Gallus gallus PCK2, Phosphoenolpyruvate carboxykinase [GTP], mitochondrial

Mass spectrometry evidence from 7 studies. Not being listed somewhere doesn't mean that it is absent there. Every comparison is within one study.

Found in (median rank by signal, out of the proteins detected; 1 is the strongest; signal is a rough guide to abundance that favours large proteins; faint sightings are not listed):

- liver [no. 3 of 3300 (2 studies, 2 to 4)]
- DT40 cells [no. 1400 of 6100 (1 study)]
- midbrain [no. 1900 of 5800 (1 study)]
- chondrogenic micromass culture [no. 2700 of 5900 (1 study)]
- bursa of Fabricius (Gallus gallus with Reticuloendotheliosis virus) [no. 2900 of 5600 (1 study)]

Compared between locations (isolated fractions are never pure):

- Gallus gallus embryo cells | migrasomes (trypsin) vs cell body | 1.4x higher (n=2)